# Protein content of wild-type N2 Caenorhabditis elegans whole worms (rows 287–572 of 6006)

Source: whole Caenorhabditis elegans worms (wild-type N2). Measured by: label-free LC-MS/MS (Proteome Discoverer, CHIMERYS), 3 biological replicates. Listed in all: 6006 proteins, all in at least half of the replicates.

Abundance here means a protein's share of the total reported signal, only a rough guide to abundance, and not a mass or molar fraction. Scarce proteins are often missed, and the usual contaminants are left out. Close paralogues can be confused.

kars-1 (Lysine--tRNA ligase): 0.064%; ret-1 (Reticulon-like protein): 0.064%; iff-2 (Eukaryotic translation initiation factor 5A-2): 0.064%; isp-1 (Cytochrome b-c1 complex subunit Rieske, mitochondrial): 0.064%; eif-3.C (Eukaryotic translation initiation factor 3 subunit C): 0.063%; cyc-2.1 (Cytochrome c 2.1): 0.063%; rpn-1 (26S proteasome non-ATPase regulatory subunit 2): 0.063%; acbp-5 (Acyl-CoA-binding domain-containing protein 6): 0.063%; aldo-1 (Fructose-bisphosphate aldolase 1): 0.063%; rpt-6 (26S proteasome regulatory subunit 8): 0.062%; asp-6 (Aspartic protease 6): 0.062%; tufm-1 (Elongation factor Tu, mitochondrial): 0.062%; paa-1 (Probable serine/threonine-protein phosphatase PP2A regulatory subunit): 0.061%; ribo-1 (Dolichyl-diphosphooligosaccharide--protein glycosyltransferase subunit 1): 0.061%.
cif-1 (COP9/Signalosome and eIF3 complex-shared subunit 1): 0.061%; C50E3.12 (Uncharacterized protein): 0.061%; acs-4 (Fatty Acid CoA Synthetase family): 0.061%; acdh-12 (Acyl CoA DeHydrogenase): 0.061%; gta-1 (Probable 4-aminobutyrate aminotransferase, mitochondrial): 0.06%; pccb-1 (Propionyl Coenzyme A Carboxylase Beta subunit): 0.06%; lec-5 (Galectin): 0.06%; ZC434.8 (Probable arginine kinase ZC434.8): 0.06%; CELE_W01D2.1 (Ribosomal protein L37): 0.059%; ldp-1 (Lipid droplet localized protein): 0.059%; nkb-1 (Sodium/potassium-transporting ATPase subunit beta-1): 0.059%; pyp-1 (Inorganic pyrophosphatase 1): 0.059%; phb-1 (Mitochondrial prohibitin complex protein 1): 0.059%; nasp-2 (SHNi-TPR domain-containing protein): 0.059%.
rme-1 (Receptor Mediated Endocytosis): 0.058%; eif-2alpha (Eukaryotic translation initiation factor 2 subunit 1): 0.058%; asg-2 (Probable ATP synthase subunit g 2, mitochondrial): 0.058%; ifg-1 (MIF4G domain-containing protein): 0.058%; tcc-1 (Transmembrane and Coiled-Coil protein): 0.058%; cct-4 (T-complex protein 1 subunit delta): 0.058%; CELE_T02G5.7 (Acetyl-CoA C-acetyltransferase): 0.057%; cpl-1 (Cathepsin L-like): 0.057%; CELE_F36A2.7 (Cytochrome c oxidase subunit 4): 0.057%; sucl-1 (Succinate--CoA ligase [ADP/GDP-forming] subunit alpha, mitochondrial): 0.057%; dhs-28 (SCP2 domain-containing protein): 0.057%; sod-1 (Superoxide dismutase [Cu-Zn]): 0.057%; erm-1 (Moesin/ezrin/radixin homolog 1): 0.057%; lars-1 (Leucine--tRNA ligase): 0.056%.
pas-6 (Proteasome subunit alpha type-1): 0.056%; C31C9.2 (D-3-phosphoglycerate dehydrogenase): 0.056%; hpd-1 (4-hydroxyphenylpyruvate dioxygenase): 0.056%; got-2.2 (Aspartate aminotransferase): 0.056%; CELE_Y37E3.17 (FAD dependent oxidoreductase): 0.056%; gdi-1 (Rab GDP dissociation inhibitor): 0.056%; C05C10.3 (Probable succinyl-CoA:3-ketoacid coenzyme A transferase, mitochondrial): 0.056%; let-767 (Very-long-chain 3-oxooacyl-coA reductase let-767): 0.055%; acer-1 (Acetyl-CoA hydrolase): 0.055%; CELE_Y22D7AL.10 (10 kDa heat shock protein, mitochondrial): 0.055%; rpn-2 (26S proteasome non-ATPase regulatory subunit 1): 0.055%; pars-1 (proline--tRNA ligase): 0.054%; glh-1 (ATP-dependent RNA helicase glh-1): 0.054%; skpo-3 (ShKT domain-containing protein): 0.054%.
F58F12.1 (ATP synthase subunit delta, mitochondrial): 0.054%; atn-1 (Alpha-actinin, sarcomeric): 0.054%; rpl-29 (60S ribosomal protein L29): 0.054%; cox-6b (Cytochrome OXidase assembly protein): 0.053%; epi-1 (Laminin-like protein epi-1): 0.053%; C32F10.8 (alanine transaminase): 0.053%; ran-1 (GTP-binding nuclear protein ran-1): 0.053%; CELE_F44E7.4 (Insulin-degrading enzyme): 0.053%; hach-1 (3-hydroxyisobutyryl-CoA hydrolase, mitochondrial): 0.053%; ard-1 (Alcohol/Ribitol Dehydrogenase family): 0.052%; ddx-17 (RNA helicase): 0.052%; dhs-25 (DeHydrogenases, Short chain): 0.052%; adss-1 (Adenylosuccinate synthetase): 0.052%; msra-1 (peptide-methionine (S)-S-oxide reductase): 0.052%.
fbp-1 (fructose-bisphosphatase): 0.052%; eif-3.B (Eukaryotic translation initiation factor 3 subunit B): 0.052%; cox-6A (Cytochrome c oxidase subunit 6A, mitochondrial): 0.052%; cox-4 (Cytochrome c oxidase subunit 4): 0.051%; sars-1 (Probable serine--tRNA ligase, cytoplasmic): 0.051%; pat-10 (Paralysed Arrest at Two-fold): 0.051%; mccc-2 (Probable methylcrotonoyl-CoA carboxylase beta chain, mitochondrial): 0.051%; oatr-1 (Probable ornithine aminotransferase, mitochondrial): 0.051%; dld-1 (Dihydrolipoyl dehydrogenase, mitochondrial): 0.051%; asp-4 (Aspartic protease 4): 0.051%; pes-9 (M20_dimer domain-containing protein): 0.051%; gpi-1 (Glucose-6-phosphate isomerase): 0.05%; R12E2.11 (Orotate phosphoribosyltransferase): 0.05%; arf-3 (ADP-ribosylation factor): 0.05%.
laf-1 (ATP-dependent RNA helicase laf-1): 0.05%; aass-1 (Lysine ketoglutarate reductase): 0.05%; nra-4 (Nicotinic receptor-associated protein 4): 0.05%; pdi-6 (Protein disulfide-isomerase A6 homolog): 0.05%; rml-1 (UTP--glucose-1-phosphate uridylyltransferase): 0.05%; tpi-1 (Triosephosphate isomerase): 0.049%; gpc-2 (G protein gamma domain-containing protein): 0.049%; R53.4 (Putative ATP synthase subunit f, mitochondrial): 0.049%; tln-1 (Talin): 0.049%; sti-1 (Stress-induced-phosphoprotein 1): 0.049%; ipgm-1 (2,3-bisphosphoglycerate-independent phosphoglycerate mutase): 0.049%; pck-1 (phosphoenolpyruvate carboxykinase (GTP)): 0.049%; nars-1 (Asparagine--tRNA ligase, cytoplasmic): 0.049%; rpn-5 (PCI domain-containing protein): 0.048%.
copb-2 (Probable coatomer subunit beta'): 0.048%; acbp-1 (Acyl-CoA-binding protein homolog 1): 0.048%; lap-2 (Putative aminopeptidase W07G4.4): 0.048%; atad-3 (ATPase family AAA domain-containing protein 3): 0.048%; trap-1 (Translocon-associated protein subunit alpha): 0.048%; nep-17 (NEPrilysin metallopeptidase family): 0.048%; pdhb-1 (Pyruvate dehydrogenase E1 component subunit beta, mitochondrial): 0.048%; CELE_F33D11.10 (RNA helicase): 0.048%; pyr-1 (Multifunctional protein pyr-1): 0.048%; immt-1 (MICOS complex subunit MIC60-1): 0.048%; copa-1 (Coatomer subunit alpha): 0.048%; bckd-1a (2-oxoisovalerate dehydrogenase subunit alpha): 0.048%; CELE_F49E2.5 (Translation initiation factor IF-2): 0.048%; rpn-9 (26S proteasome non-ATPase regulatory subunit 13): 0.048%.
asb-1 (ATP synthase F(0) complex subunit B1, mitochondrial): 0.048%; csr-1 (Piwi domain-containing protein): 0.048%; plin-1 (Perilipin-1 homolog): 0.047%; B0495.7 (Putative endoplasmic reticulum metallopeptidase 1-A): 0.047%; rsp-3 (Probable splicing factor, arginine/serine-rich 3): 0.047%; T25B9.9 (6-phosphogluconate dehydrogenase, decarboxylating): 0.047%; rpt-1 (26S proteasome regulatory subunit 7): 0.047%; copg-1 (Coatomer subunit gamma): 0.047%; iars-1 (Isoleucine--tRNA ligase, cytoplasmic): 0.047%; unc-52 (Basement membrane proteoglycan): 0.046%; rars-1 (Probable arginine--tRNA ligase, cytoplasmic): 0.046%; gsr-1 (Glutathione reductase, mitochondrial): 0.046%; fars-3 (Phenylalanine--tRNA ligase beta subunit): 0.046%; rpt-5 (26S protease regulatory subunit 6A): 0.046%.
mccc-1 (MethylCrotonoyl-Coenzyme A Carboxylase (Alpha)): 0.046%; CELE_Y43F8B.1 (Prion-like-(Q/N-rich)-domain-bearing protein): 0.045%; daf-41 (Co-chaperone protein daf-41): 0.045%; deb-1 (Vinculin): 0.045%; cand-1 (Cullin-associated NEDD8-dissociated protein 1): 0.045%; top-2 (DNA topoisomerase 2 top-2): 0.044%; nog-1 (Nucleolar GTP-binding protein 1): 0.044%; gcst-1 (Aminomethyltransferase): 0.044%; CELE_R05F9.6 (phosphoglucomutase (alpha-D-glucose-1,6-bisphosphate-dependent)): 0.044%; hsp-4 (Endoplasmic reticulum chaperone BiP homolog): 0.044%; AC3.5 (Aminopeptidase-like protein AC3.5): 0.044%; cox-5A (Cytochrome c oxidase subunit 5A, mitochondrial): 0.044%; mars-1 (Methionine--tRNA ligase, cytoplasmic): 0.043%; wago-1 (Argonaute protein wago-1): 0.043%.
CELE_ZK6.11 (Downstream Of DAF-16 (Regulated by DAF-16)): 0.043%; cyc-1 (Cytochrome c domain-containing protein): 0.043%; cpn-1 (CPN-1): 0.043%; vha-5 (V-type proton ATPase 116 kDa subunit a 2): 0.043%; C23G10.2 (RutC family protein C23G10.2): 0.043%; kin-2 (cAMP-dependent protein kinase regulatory subunit): 0.043%; fkb-6 (peptidylprolyl isomerase): 0.043%; lec-6 (Galectin): 0.043%; tpp-2 (Tripeptidyl-peptidase 2): 0.043%; npp-16 (Nuclear pore complex protein npp-16): 0.043%; ftn-2 (Ferritin): 0.043%; pmt-1 (Phosphoethanolamine N-methyltransferase 1): 0.042%; nucl-1 (Nucleolin homolog 1): 0.042%; gln-3 (Glutamine synthetase): 0.042%.
sur-5 (Acetoacetyl-CoA synthetase): 0.042%; dpyd-1 (Dihydropyrimidine dehydrogenase [NADP(+)]): 0.042%; dlst-1 (Dihydrolipoyllysine-residue succinyltransferase component of 2-oxoglutarate dehydrogenase complex, mitochondrial): 0.042%; rpn-7 (26S proteasome non-ATPase regulatory subunit 6): 0.042%; nmt-1 (Glycylpeptide N-tetradecanoyltransferase): 0.042%; dlat-1 (Dihydrolipoyllysine-residue acetyltransferase component of pyruvate dehydrogenase complex, mitochondrial): 0.041%; pas-3 (Proteasome subunit alpha type-4): 0.041%; gars-1 (Glycine--tRNA ligase): 0.041%; ugt-22 (UDP-glucuronosyltransferase): 0.041%; ctsa-1.1 (Serine carboxypeptidase ctsa-1.1): 0.041%; erfa-3 (Tr-type G domain-containing protein): 0.04%; gmpr-1 (GMP reductase): 0.04%; copb-1 (Coatomer subunit beta): 0.04%; rpt-2 (Probable 26S proteasome regulatory subunit 4): 0.04%.
hmg-1.1 (HMG box domain-containing protein): 0.04%; rps-12 (Small ribosomal subunit protein eS12): 0.04%; ctsa-2 (Carboxypeptidase): 0.04%; ttr-15 (Transthyretin-like protein 15): 0.04%; rps-27 (Small ribosomal subunit protein eS27): 0.04%; myo-5 (MYOsin heavy chain structural genes): 0.04%; eif-3.H (Eukaryotic translation initiation factor 3 subunit H): 0.039%; upb-1 (CN hydrolase domain-containing protein): 0.039%; dhgd-1 (FAD-binding PCMH-type domain-containing protein): 0.039%; cmd-1 (Calmodulin): 0.039%; tbb-1 (Tubulin beta chain): 0.039%; npp-9 (Nuclear Pore complex Protein): 0.039%; idhg-1 (Isocitrate dehydrogenase): 0.039%; pas-1 (Proteasome subunit alpha type-6): 0.038%.
snu-13 (Small nuclear ribonucleoprotein associated homolog 13): 0.038%; ldh-1 (L-lactate dehydrogenase): 0.038%; B0250.5 (Probable 3-hydroxyisobutyrate dehydrogenase, mitochondrial): 0.038%; rab-1 (RAB family): 0.038%; vha-14 (V-type proton ATPase subunit D): 0.038%; prp-8 (Pre-mRNA-splicing factor 8 homolog): 0.038%; pas-5 (Proteasome subunit alpha type-5): 0.038%; prp-19 (Pre-mRNA-processing factor 19): 0.037%; hpo-29 (N-alpha-acetyltransferase 16, NatA auxiliary subunit): 0.037%; CELE_T14G8.3 (Hypoxia up-regulated protein 1): 0.037%; acly-2 (ATP-citrate synthase): 0.037%; abcf-1 (ABC transporter, class F): 0.037%; larp-1 (La-related protein 1): 0.037%; fat-2 (Delta(12) fatty acid desaturase fat-2): 0.037%.
sec-16a.2 (Protein transport protein sec16): 0.037%; sec-61.b (Protein transport protein Sec61 subunit beta): 0.037%; alh-3 (10-formyltetrahydrofolate dehydrogenase): 0.037%; chdp-1 (Calponin homology domain-containing protein): 0.036%; cars-1 (cysteine--tRNA ligase): 0.036%; lec-3 (Galectin): 0.036%; ucr-2.1 (Ubiquinol-Cytochrome c oxidoReductase complex): 0.036%; C35B1.5 (Thioredoxin domain-containing protein): 0.036%; irg-7 (Protein irg-7): 0.036%; nuo-4 (NADH dehydrogenase [ubiquinone] 1 alpha subcomplex subunit 10, mitochondrial): 0.036%; erfa-1 (Eukaryotic peptide chain release factor subunit 1): 0.036%; abcf-2 (ABC transporter, class F): 0.036%; smo-1 (Small ubiquitin-related modifier): 0.036%; fipr-21 (FIP (Fungus-Induced Protein) Related): 0.036%.
far-6 (Fatty Acid/Retinol binding protein): 0.035%; lap-1 (Leucine aminopeptidase 1): 0.035%; abce-1 (ABC transporter, class E): 0.035%; CELE_F19F10.3 (DUF4440 domain-containing protein): 0.035%; pqn-22 (ZM domain-containing protein): 0.035%; hip-1 (STI1 domain-containing protein): 0.035%; pas-4 (Proteasome subunit alpha type-7): 0.035%; rpt-4 (Probable 26S proteasome regulatory subunit 10B): 0.035%; alh-6 (Multifunctional fusion protein): 0.035%; dnj-12 (DNaJ domain (Prokaryotic heat shock protein)): 0.035%; gyf-1 (GYF domain-containing protein gyf-1): 0.034%; trap-4 (Translocon-associated protein subunit delta): 0.034%; rab-11.1 (Ras-related protein rab-11.1): 0.034%; rplp-1 (Large ribosomal subunit protein P1): 0.034%.
ctps-1 (CTP synthase): 0.034%; pbs-7 (Proteasome subunit beta): 0.034%; mbf-1 (HTH cro/C1-type domain-containing protein): 0.034%; tba-2 (Tubulin alpha-2 chain): 0.034%; clik-2 (Calponin-like protein clik-2): 0.034%; pas-7 (Proteasome subunit alpha type-3): 0.034%; CELE_Y55F3AM.13 (FH2 domain-containing protein): 0.034%; gfi-1 (GEI-4 (Four) Interacting protein): 0.034%; unc-44 (Ankyrin-2): 0.033%; dpt-1 (Dipeptidyl peptidase 3): 0.033%; eif-2gamma (protein-synthesizing GTPase): 0.033%; kin-19 (Casein kinase I isoform alpha): 0.033%; vha-2 (V-type proton ATPase 16 kDa proteolipid subunit c 3): 0.033%; acdh-3 (Acyl CoA DeHydrogenase): 0.033%.
ucr-2.2 (Peptidase_M16 domain-containing protein): 0.033%; eif-3.K (Eukaryotic translation initiation factor 3 subunit K): 0.033%; ttn-1 (Titin homolog): 0.033%; yop-1 (Receptor expression-enhancing protein): 0.032%; pbs-2 (Proteasome subunit beta): 0.032%; attf-2 (AT hook Transcription Factor family): 0.032%; vbh-1 (RNA helicase): 0.032%; CELE_K07E3.4 (formate--tetrahydrofolate ligase): 0.032%; acdh-9 (Acyl CoA DeHydrogenase): 0.032%; lbp-9 (FABP domain-containing protein): 0.032%; ril-1 (RNAi-Induced Longevity): 0.032%; cdc-48.1 (Transitional endoplasmic reticulum ATPase homolog 1): 0.032%; let-711 (CCR4-NOT transcription complex subunit let-711): 0.032%; let-754 (Adenylate kinase): 0.032%.
C14B9.2 (Probable protein disulfide-isomerase A4): 0.032%; art-1 (Probable very-long-chain enoyl-CoA reductase art-1): 0.032%; sams-3 (Probable S-adenosylmethionine synthase 3): 0.032%; let-716 (Programmed cell death 11): 0.032%; nst-1 (Guanine nucleotide-binding protein-like 3 homolog): 0.032%; rpt-3 (Probable 26S proteasome regulatory subunit 6B): 0.032%; dhs-6 (SCP2 domain-containing protein): 0.031%; ivd-1 (Isovaleryl-CoA dehydrogenase, mitochondrial): 0.031%; ran-2 (Ran GTPase-activating protein 2): 0.031%; rmd-2 (TPR_REGION domain-containing protein): 0.031%; F53E2.2 (Actin-depolymerizing factor 1, isoforms a/b): 0.031%; CELE_Y71F9AL.9 (CUE domain-containing protein): 0.031%; pod-1 (Coronin-7): 0.031%; ndua-5 (Probable NADH dehydrogenase [ubiquinone] 1 alpha subcomplex subunit 5): 0.031%.
snrp-200 (U5 small nuclear ribonucleoprotein 200 kDa helicase): 0.031%; men-1 (Malic enzyme): 0.031%; dct-18 (DAF-16/FOXO Controlled, germline Tumor affecting): 0.031%; rnr-1 (Ribonucleoside-diphosphate reductase large subunit): 0.03%; csq-1 (Calsequestrin): 0.03%; nkb-3 (Probable sodium/potassium-transporting ATPase subunit beta-3): 0.03%; acdh-10 (Probable medium-chain specific acyl-CoA dehydrogenase 10, mitochondrial): 0.03%; rop-1 (RNA-binding protein RO60): 0.03%; hadb-1 (Probable 3-ketoacyl-CoA thiolase): 0.03%; ima-3 (Importin subunit alpha-3): 0.03%; cpt-2 (Calponin-homology (CH) domain-containing protein): 0.03%; CELE_T02H6.11 (Cytochrome b-c1 complex subunit 7): 0.03%; pcn-1 (Proliferating cell nuclear antigen): 0.03%; ostb-1 (Dolichyl-diphosphooligosaccharide--protein glycosyltransferase 48 kDa subunit): 0.03%.
gfat-1 (glutamine--fructose-6-phosphate transaminase (isomerizing)): 0.029%; CELE_Y43F4B.5 (Phosphoglucomutase): 0.029%; uggt-1 (UDP-Glucose Glycoprotein glucosylTransferase): 0.029%; hpo-18 (ATP synthase subunit epsilon, mitochondrial): 0.029%; aagr-3 (DUF5110 domain-containing protein): 0.029%; vha-6 (V-type proton ATPase 116 kDa subunit a 3): 0.029%.